== PP_1794 (DUF4214 domain-containing protein), Pseudomonas putida [Q88LY2] ==

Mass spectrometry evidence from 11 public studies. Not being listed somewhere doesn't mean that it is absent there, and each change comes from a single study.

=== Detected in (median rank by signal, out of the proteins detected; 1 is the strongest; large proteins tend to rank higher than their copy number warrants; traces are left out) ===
* cultured cells | no. 690 of 1900 (9 studies, middle half 520 to 1100)

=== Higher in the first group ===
* p-coumarate added to D-alanine and L-malate vs D-alanine and L-malate alone [engineered Pseudomonas putida KT2440 strain grown in M9 minimal medium]: quantified only in pCA + ala + mal (n=3)
* isoprenol vs no isoprenol [Pseudomonas putida KT2440 strain HGL0496 cultured in M9 glucose medium]: 3.9x (n=3)
* isoprenol vs no isoprenol [Pseudomonas putida KT2440 strain HGL0500 cultured in M9 glucose medium]: 4.2x (n=3)
* isoprenol vs no isoprenol [Pseudomonas putida KT2440 strain HGL0638 cultured in M9 glucose medium]: 2.8x (n=3)
* isoprenol vs no isoprenol [Pseudomonas putida KT2440 strain HGL0640 cultured in M9 glucose medium]: 1.7x (n=3)

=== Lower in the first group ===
* acetate vs glucose as carbon source [Pseudomonas putida KT2440 wild-type strain cultures]: 3.5x (n=3)
* CRISPRi PP_0368+PP_0437 vs control strain [Pseudomonas putida KT2440 CRISPRi strains engineered for isoprenol production]: quantified only in control (n=3)
* CRISPRi PP_0813+PP_0814+PP_0815 vs control strain [Pseudomonas putida KT2440 CRISPRi strains engineered for isoprenol production]: quantified only in control (n=3)
* 50 uM PQQ vs DMSO, start-phase culture [Pseudomonas putida KT2440 cells]: 1.8x (n=4)
* acetate-evolved clone vs parental strain, both grown in 100 mM acetate [genome-reduced Pseudomonas putida KT2440 SEM1.4 cells grown on acetate minimal medium]: 1.7x (n=4)
* gacA E197K and fabB L77P double mutant vs parental strain, both grown in 100 mM acetate [genome-reduced Pseudomonas putida KT2440 SEM1.4 cells grown on acetate minimal medium]: 1.8x (n=4)

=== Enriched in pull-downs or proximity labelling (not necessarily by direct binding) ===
* PQQ2 probe vs native PQQ [Pseudomonas putida KT2440 cells labeled in situ and enriched on streptavidin]: quantified only in PQQ2 probe (n=4)
* PQQ4 probe vs native PQQ [Pseudomonas putida KT2440 cells labeled in situ and enriched on streptavidin]: quantified only in PQQ4 probe (n=4)
* PQQ6 probe vs native PQQ [Pseudomonas putida KT2440 cells labeled in situ and enriched on streptavidin]: quantified only in PQQ6 probe (n=4)